# Carboxypeptidase (ZEAMMB73_Zm00001d007073), Zea mays

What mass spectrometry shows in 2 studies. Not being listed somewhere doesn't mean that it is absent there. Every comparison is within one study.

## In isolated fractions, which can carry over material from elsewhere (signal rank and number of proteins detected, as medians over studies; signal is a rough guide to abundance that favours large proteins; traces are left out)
- leaf, depleted of abundant proteins: rank 290 of 2100 (1 study)
- root apoplast, apoplastic fluid: rank 310 of 1200 (1 study)

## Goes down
- drought (10 days) vs well-watered, in inbred B73, in RuBisCO-depleted leaf extracts of maize inbred B73: 2.7× (n=3)